Title: RAS related (RRAS), Sus scrofa

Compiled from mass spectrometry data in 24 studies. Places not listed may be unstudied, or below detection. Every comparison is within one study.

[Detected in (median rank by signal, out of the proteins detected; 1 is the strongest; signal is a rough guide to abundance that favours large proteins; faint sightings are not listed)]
* artery — #120 of 2100 (1 study)
* anterior pituitary cells — #850 of 6400 (1 study)
* lung — #870 of 4200 (2 studies, 580 to 1200)
* small intestine submucosa — #490 of 1300 (1 study)
* right ventricle — #1000 of 5000 (1 study)
* heart left ventricle — #840 of 3500 (1 study)
* lung — #750 of 2800 (2 studies, 590 to 920)
* left ventricle — #1000 of 5000 (1 study)
* glomerulus — #540 of 1400 (1 study)
* longissimus dorsi muscle — #1100 of 5100 (1 study)
* right atrium — #1100 of 5200 (1 study)
* jejunum — #940 of 3500 (1 study)
* breast — #750 of 2200 (1 study)
* left atrium — #1200 of 5200 (1 study)
* endometrium — #1200 of 5100 (1 study)
* lung lower lobe — #1000 of 3200 (1 study)
* heart — #880 of 2400 (1 study)
* lung upper lobe — #990 of 2900 (1 study)
* cecum — #1100 of 3500 (1 study)
* heart — #810 of 1400 (1 study)
* proximal colon — #1300 of 3500 (1 study)
* stomach fundus — #1300 of 2400 (1 study)
* distal colon — #1600 of 3200 (1 study)
* pancreatic ductal organoids — #2700 of 8300 (1 study)
* pancreas — #2700 of 6900 (1 study)
* liver — #2400 of 5600 (1 study)
* ileum — #2200 of 3300 (1 study)
* caudate nucleus — #2800 of 5100 (1 study)

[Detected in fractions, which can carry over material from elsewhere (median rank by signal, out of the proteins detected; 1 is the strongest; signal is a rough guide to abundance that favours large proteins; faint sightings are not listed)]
* gastric parietal cells, tubulovesicles — #190 of 2400 (1 study)
* artery, decellularized extracellular matrix — #220 of 2400 (1 study)
* gastric parietal cells, stimulation-associated vesicles — #290 of 2400 (1 study)
* seminal plasma, extracellular vesicles — #280 of 1700 (2 studies, 220 to 340)
* breast, decellularized extracellular matrix — #370 of 1300 (1 study)

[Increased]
* 240 days vs 60 days of age — backfat of Ningxiang barrow pigs — 1.6× (n=3)
* 360 days vs 60 days of age — backfat of Ningxiang barrow pigs — 1.5× (n=3)

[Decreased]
* 6 months vs 0 months old, large-body Lijiang pigs — longissimus dorsi muscle of large-body Lijiang pigs — 1.7× (n=3)